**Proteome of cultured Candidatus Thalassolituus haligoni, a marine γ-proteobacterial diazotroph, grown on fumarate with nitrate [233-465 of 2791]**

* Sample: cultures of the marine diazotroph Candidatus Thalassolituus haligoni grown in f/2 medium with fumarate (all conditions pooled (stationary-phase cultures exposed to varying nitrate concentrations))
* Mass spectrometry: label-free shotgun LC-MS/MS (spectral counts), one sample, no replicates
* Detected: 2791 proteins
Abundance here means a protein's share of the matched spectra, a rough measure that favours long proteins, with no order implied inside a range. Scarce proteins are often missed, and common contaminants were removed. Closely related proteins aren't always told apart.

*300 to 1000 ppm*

| gene or accession | description |
| --- | --- |
| peg1 | Chromosomal replication initiator protein DnaA |
| peg100 | hypothetical protein |
| peg1005 | Gamma-glutamyl phosphate reductase (EC 1.2.1.41) |
| peg103 | hypothetical protein |
| peg1051 | FIG00990916: hypothetical protein |
| peg1160 | Malate:quinone oxidoreductase (EC 1.1.5.4) |
| peg1206 | 3-ketoacyl-CoA thiolase (EC 2.3.1.16) @ Acetyl-CoA acetyltransferase (EC 2.3.1.9) |
| peg1207 |  |
| peg1239 | Leucine-, isoleucine-, valine-, threonine-, and alanine-binding protein |
| peg1244 | Alkyl hydroperoxide reductase subunit C-like protein |
| peg127 | Glutamate-1-semialdehyde aminotransferase (EC 5.4.3.8) |
| peg1273 | Iron-sulfur cluster assembly ATPase protein SufC |
| peg1316 | Sun protein |
| peg1324 | FIG014328: hypothetical protein |
| peg1325 | TonB-dependent receptor |
| peg1344 | Translation elongation factor LepA |
| peg1354 | GTP pyrophosphokinase (EC 2.7.6.5), (p)ppGpp synthetase I |
| peg1358 | Phosphoenolpyruvate carboxylase (EC 4.1.1.31) |
| peg1373 | Type IV pilus biogenesis protein PilF |
| peg1374 | 1-hydroxy-2-methyl-2-(E)-butenyl 4-diphosphate synthase (EC 1.17.7.1) |
| peg1375 | Histidyl-tRNA synthetase (EC 6.1.1.21) |
| peg1376 | Mlr7403 protein |
| peg1378 | GTP-binding protein EngA |
| peg138 | Tyrosyl-tRNA synthetase (EC 6.1.1.1) |
| peg1392 | Peptide chain release factor 2 |
| peg1395 | Zn-dependent protease with chaperone function PA4632 |
| peg1397 | ATP-dependent RNA helicase SrmB |
| peg1409 | Outer membrane protein assembly factor YaeT precursor |
| peg1410 | Outer membrane protein H precursor |
| peg1418 | Isocitrate lyase (EC 4.1.3.1) |
| peg142 | ATPase involved in DNA repair |
| peg1428 | Potential queD like |
| peg143 | Dihydroxy-acid dehydratase (EC 4.2.1.9) |
| peg1451 | Protein-export membrane protein SecD (TC 3.A.5.1.1) |
| peg1476 | 5-methyltetrahydropteroyltriglutamate--homocysteine methyltransferase (EC 2.1.1.14) |
| peg1493 | hypothetical protein |
| peg1518 | 3-oxoacyl-[acyl-carrier-protein] synthase, KASII (EC 2.3.1.41) |
| peg1521 | Dihydrolipoamide acetyltransferase component of pyruvate dehydrogenase complex (EC 2.3.1.12) |
| peg1564 | putative c'cytochrome |
| peg1595 | LSU ribosomal protein L20p |
| peg1596 | Phenylalanyl-tRNA synthetase alpha chain (EC 6.1.1.20) |
| peg1597 | Phenylalanyl-tRNA synthetase beta chain (EC 6.1.1.20) |
| peg1643 | Rhodanese domain protein UPF0176 |
| peg1644 | Conserved domain protein |
| peg1655 | 3-oxoacyl-[acyl-carrier-protein] synthase, KASI (EC 2.3.1.41) |
| peg1680 | 3-isopropylmalate dehydratase large subunit (EC 4.2.1.33) |
| peg1682 | 3-isopropylmalate dehydrogenase (EC 1.1.1.85) |
| peg1688 | Tryptophan synthase alpha chain (EC 4.2.1.20) |
| peg1723 | Glycosyltransferase |
| peg1752 | Transcription-repair coupling factor |
| peg1755 | Na(+)-translocating NADH-quinone reductase subunit A (EC 1.6.5.-) |
| peg1760 | Na(+)-translocating NADH-quinone reductase subunit F (EC 1.6.5.-) |
| peg1775 | Adenylosuccinate lyase (EC 4.3.2.2) |
| peg1785 | CRISPR-associated protein, Csy3 family |
| peg1803 | hypothetical protein |
| peg1808 | Intracellular protein transport protein USO1 |
| peg1851 | Type I restriction-modification system, restriction subunit R (EC 3.1.21.3) |
| peg1879 | Seryl-tRNA synthetase (EC 6.1.1.11) |
| peg1910 | Membrane-bound lytic murein transglycosylase D precursor (EC 3.2.1.-) |
| peg1926 | NfuA Fe-S protein maturation |
| peg1936 | Toluene tolerance precursor |
| peg194 | ABC-type transport system involved in resistance to organic solvents, auxiliary component |
| peg1951 |  |
| peg1956 | Cobalt-zinc-cadmium resistance protein CzcA |
| peg196 | Imidazoleglycerol-phosphate dehydratase (EC 4.2.1.19) |
| peg1973 | RNA polymerase associated protein RapA (EC 3.6.1.-) |
| peg1980 | FIG020374: hypothetical protein |
| peg1983 | Dinucleotide-utilizing enzymes involved in molybdopterin and thiamine biosynthesis family 2 |
| peg1984 | FIG00721371: hypothetical protein |
| peg2 | DNA polymerase III beta subunit (EC 2.7.7.7) |
| peg2009 | HflC protein |
| peg2017 | Lead, cadmium, zinc and mercury transporting ATPase (EC 3.6.3.3) (EC 3.6.3.5) |
| peg203 | D-2-hydroxyglutarate dehydrogenase |
| peg2045 | General secretion pathway protein G |
| peg2049 | Electron transfer flavoprotein, alpha subunit |
| peg2050 | Electron transfer flavoprotein, beta subunit |
| peg2057 | ATP-dependent Clp protease proteolytic subunit (EC 3.4.21.92) |
| peg2060 | Cysteinyl-tRNA synthetase (EC 6.1.1.16) |
| peg2061 | Glutaminyl-tRNA synthetase (EC 6.1.1.18) |
| peg207 | Type IV pilus biogenesis protein PilO |
| peg2087 | Catalase (EC 1.11.1.6) / Peroxidase (EC 1.11.1.7) |
| peg2088 | Malate synthase G (EC 2.3.3.9) |
| peg2147 | dTDP-glucose 4,6-dehydratase (EC 4.2.1.46) |
| peg2153 | Capsular polysaccharide export system inner membrane protein KpsE |
| peg2183 | Ribosomal protein S12p Asp88 (E. coli) methylthiotransferase |
| peg2244 | Acyl carrier protein |
| peg2248 | LSU ribosomal protein L32p |
| peg2257 | 2-methylcitrate dehydratase FeS dependent (EC 4.2.1.79) |
| peg2259 | Methylisocitrate lyase (EC 4.1.3.30) |
| peg2263 | Ribonuclease E inhibitor RraA |
| peg2265 | Phosphoenolpyruvate synthase (EC 2.7.9.2) |
| peg2275 | 2-keto-3-deoxy-D-arabino-heptulosonate-7-phosphate synthase I alpha (EC 2.5.1.54) |
| peg228 | GTP cyclohydrolase II (EC 3.5.4.25) |
| peg237 | LSU ribosomal protein L31p @ LSU ribosomal protein L31p, zinc-dependent |
| peg2394 | FIG000557: hypothetical protein co-occurring with RecR |
| peg2397 | ATP-dependent protease La (EC 3.4.21.53) Type II |
| peg2420 | hypothetical protein |
| peg2422 | GMP synthase [glutamine-hydrolyzing] (EC 6.3.5.2) |
| peg2423 | Inosine-5'-monophosphate dehydrogenase (EC 1.1.1.205) |
| peg2431 | ATP-dependent 23S rRNA helicase DbpA |
| peg2446 | hypothetical protein |
| peg2454 | NAD-specific glutamate dehydrogenase (EC 1.4.1.2), large form |
| peg2455 | MoxR-like ATPase in aerotolerance operon |
| peg2462 | DNA ligase (EC 6.5.1.2) |
| peg2464 | Chromosome partition protein smc |
| peg2465 | Transcriptional regulator, GntR family |
| peg2473 |  |
| peg2477 | COG0488: ATPase components of ABC transporters with duplicated ATPase domains |
| peg2490 | Sulfate adenylyltransferase subunit 1 (EC 2.7.7.4) |
| peg2495 | 4-hydroxy-tetrahydrodipicolinate synthase (EC 4.3.3.7) |
| peg2500 | TPR repeat containing exported protein |
| peg2515 | Periplasmic protease |
| peg2518 | Nitrite reductase |
| peg2523 | Assimilatory nitrate reductase large subunit (EC:1.7.99.4) |
| peg2526 | Prolyl-tRNA synthetase (EC 6.1.1.15), bacterial type |
| peg2561 | Nitrite reductase |
| peg2566 | UPF0246 protein YaaA |
| peg2586 | Twitching motility protein PilT |
| peg2603 | Acetylornithine aminotransferase (EC 2.6.1.11) |
| peg2614 | Thiol peroxidase, Bcp-type (EC 1.11.1.15) |
| peg2633 | Excinuclease ABC subunit B |
| peg2647 | Cyclohexadienyl dehydrogenase (EC 1.3.1.12)(EC 1.3.1.43) / 5-Enolpyruvylshikimate-3-phosphate synthase (EC 2.5.1.19) |
| peg2648 | Biosynthetic Aromatic amino acid aminotransferase beta (EC 2.6.1.57) |
| peg2649 | Chorismate mutase I (EC 5.4.99.5) / Prephenate dehydratase (EC 4.2.1.51) |
| peg2661 | Tryptophanyl-tRNA synthetase (EC 6.1.1.2) |
| peg2690 | Peptide chain release factor 1 |
| peg2695 | Ribose-phosphate pyrophosphokinase (EC 2.7.6.1) |
| peg2698 | GTP-binding and nucleic acid-binding protein YchF |
| peg2704 | tRNA-i(6)A37 methylthiotransferase |
| peg2711 | Glutamate N-acetyltransferase (EC 2.3.1.35) / N-acetylglutamate synthase (EC 2.3.1.1) |
| peg2801 | Carbamoyl-phosphate synthase small chain (EC 6.3.5.5) |
| peg2846 | 3-hydroxyacyl-[acyl-carrier-protein] dehydratase, FabA form (EC 4.2.1.59) |
| peg2853 | UDP-glucose dehydrogenase (EC 1.1.1.22) |
| peg2860 | dTDP-glucose 4,6-dehydratase (EC 4.2.1.46) |
| peg2868 | Adenylylsulfate kinase (EC 2.7.1.25) |
| peg2893 | IMP cyclohydrolase (EC 3.5.4.10) / Phosphoribosylaminoimidazolecarboxamide formyltransferase (EC 2.1.2.3) |
| peg2897 | 2-octaprenyl-3-methyl-6-methoxy-1,4-benzoquinol hydroxylase (EC 1.14.13.-) |
| peg2903 | Probable component of the lipoprotein assembly complex (forms a complex with YaeT, YfgL, and NlpB) |
| peg2906 | Type IV fimbriae expression regulatory protein PilR |
| peg291 | Threonine synthase (EC 4.2.3.1) |
| peg2918 | Isoleucyl-tRNA synthetase (EC 6.1.1.5) |
| peg2922 | 2-Keto-3-deoxy-D-manno-octulosonate-8-phosphate synthase (EC 2.5.1.55) |
| peg2924 | GTP-binding protein Obg |
| peg2925 | LSU ribosomal protein L27p |
| peg293 | Bacterioferritin |
| peg2939 | D-beta-hydroxybutyrate dehydrogenase (EC 1.1.1.30) |
| peg294 | Bacterioferritin |
| peg2951 | 2,3-bisphosphoglycerate-independent phosphoglycerate mutase (EC 5.4.2.1) |
| peg2953 | Carboxyl-terminal protease (EC 3.4.21.102) |
| peg2983 | Protein containing domains DUF404, DUF407, DUF403 |
| peg3026 | C4-type zinc finger protein, DksA/TraR family |
| peg3029 | Two-component sensor CbrB: intrcellular carbon:nitrogen balance |
| peg3036 | Glucose-6-phosphate isomerase (EC 5.3.1.9) |
| peg3153 | Signal transduction histidine kinase CheA (EC 2.7.3.-) |
| peg3177 | Aspartyl-tRNA(Asn) amidotransferase subunit A (EC 6.3.5.6) @ Glutamyl-tRNA(Gln) amidotransferase subunit A (EC 6.3.5.7) |
| peg3178 | Aspartyl-tRNA(Asn) amidotransferase subunit B (EC 6.3.5.6) @ Glutamyl-tRNA(Gln) amidotransferase subunit B (EC 6.3.5.7) |
| peg3182 | Stringent starvation protein A |
| peg3183 | ubiquinol cytochrome C oxidoreductase, cytochrome C1 subunit |
| peg3185 | Ubiquinol-cytochrome C reductase iron-sulfur subunit (EC 1.10.2.2) |
| peg3186 | SSU ribosomal protein S9p (S16e) |
| peg3187 | LSU ribosomal protein L13p (L13Ae) |
| peg3222 | FIG00637173: hypothetical protein |
| peg3244 | Nitrogenase (molybdenum-iron) alpha chain (EC 1.18.6.1) |
| peg3245 | Nitrogenase (molybdenum-iron) reductase and maturation protein NifH |
| peg3281 | uncharacterized conserved secreted protein |
| peg3283 | RND efflux system, inner membrane transporter CmeB |
| peg3297 | Biotin synthase (EC 2.8.1.6) |
| peg3312 | hypothetical protein |
| peg3339 | Peptidase B (EC 3.4.11.23) |
| peg3349 | LSU ribosomal protein L30p (L7e) |
| peg3353 | SSU ribosomal protein S8p (S15Ae) |
| peg3360 | LSU ribosomal protein L16p (L10e) |
| peg3362 | LSU ribosomal protein L22p (L17e) |
| peg3365 | LSU ribosomal protein L23p (L23Ae) |
| peg3388 | Transcription antitermination protein NusG |
| peg3465 | Glutathione peroxidase family protein |
| peg3525 | 4-oxalocrotonate decarboxylase (EC 4.1.1.77) |
| peg3564 | Ferredoxin |
| peg3702 | Acetylglutamate kinase (EC 2.7.2.8) |
| peg3708 | Protein YicC |
| peg3731 | GTP pyrophosphokinase (EC 2.7.6.5), (p)ppGpp synthetase II / Guanosine-3',5'-bis(diphosphate) 3'-pyrophosphohydrolase (EC 3.1.7.2) |
| peg375 | Glutathione synthetase (EC 6.3.2.3) |
| peg3755 | ATP-dependent DNA helicase UvrD/PcrA |
| peg376 | twitching motility protein PilG |
| peg3760 | Conserved hypothetical protein 2001 |
| peg3782 | Ubiquinone/menaquinone biosynthesis methyltransferase UbiE (EC 2.1.1.-) |
| peg3786 | Phosphoribosyl-ATP pyrophosphatase (EC 3.6.1.31) |
| peg3788 | Twin-arginine translocation protein TatA |
| peg3837 | ATP-dependent DNA helicase Rep |
| peg3869 | DNA polymerase I (EC 2.7.7.7) |
| peg3894 | Exonuclease SbcC |
| peg3901 | Aspartokinase (EC 2.7.2.4) associated with ectoine biosynthesis |
| peg3902 | L-ectoine synthase (EC 4.2.1.-) |
| peg3907 | Intracellular PHB depolymerase (EC 3.1.1.-) |
| peg3909 | hypothetical protein |
| peg3914 | Threonine dehydratase biosynthetic (EC 4.3.1.19) |
| peg3917 | Polyphosphate kinase (EC 2.7.4.1) |
| peg3919 | Thioredoxin |
| peg3935 | Glutathione-regulated potassium-efflux system ATP-binding protein |
| peg3957 | Phosphoenolpyruvate-protein phosphotransferase, nitrogen regulation associated |
| peg3964 | Xaa-Pro aminopeptidase (EC 3.4.11.9) |
| peg3989 | Homolog of E. coli HemX protein |
| peg4000 | ATP synthase epsilon chain (EC 3.6.3.14) |
| peg4004 | ATP synthase delta chain (EC 3.6.3.14) |
| peg414 | TRAP transporter solute receptor, unknown substrate 3 |
| peg563 | Outer membrane hemin receptor |
| peg591 | Protease III precursor (EC 3.4.24.55) |
| peg6 | Short-chain alcohol dehydrogenase family |
| peg634 | Cysteine synthase (EC 2.5.1.47) |
| peg637 | BAX protein |
| peg676 | Excinuclease ABC subunit A |
| peg679 | hypothetical protein |
| peg68 | NADH:flavin oxidoreductases, Old Yellow Enzyme family |
| peg680 | Phosphoserine phosphatase (EC 3.1.3.3) |
| peg69 | Oligopeptidase A (EC 3.4.24.70) |
| peg716 | N-acetylmuramoyl-L-alanine amidase (EC 3.5.1.28) |
| peg72 | FIG00545237: hypothetical protein |
| peg720 | GTP-binding protein HflX |
| peg725 | Adenylosuccinate synthetase (EC 6.3.4.4) |
| peg735 | FIG138315: Putative alpha helix protein |
| peg741 | RNA polymerase sigma-54 factor RpoN |
| peg747 | Uncharacterized ABC transporter, ATP-binding protein YrbF |
| peg784 | CTP synthase (EC 6.3.4.2) |
| peg848 | hypothetical protein |
| peg862 | Protein of unknown function DUF541 |
| peg866 | 3,4-dihydroxy-2-butanone 4-phosphate synthase (EC 4.1.99.12) / GTP cyclohydrolase II (EC 3.5.4.25) |
| peg902 | General secretion pathway protein D / Type II secretion outermembrane pore forming protein (PulD) |
| peg915 | FIG002188: hypothetical protein |
| peg921 | Acyl-CoA dehydrogenase (EC 1.3.8.7) |
| peg922 | Sigma 54 modulation protein YhbH |
| peg924 | Anthranilate synthase, aminase component (EC 4.1.3.27) |
| peg927 | Indole-3-glycerol phosphate synthase (EC 4.1.1.48) |
| peg951 | Leucyl-tRNA synthetase (EC 6.1.1.4) |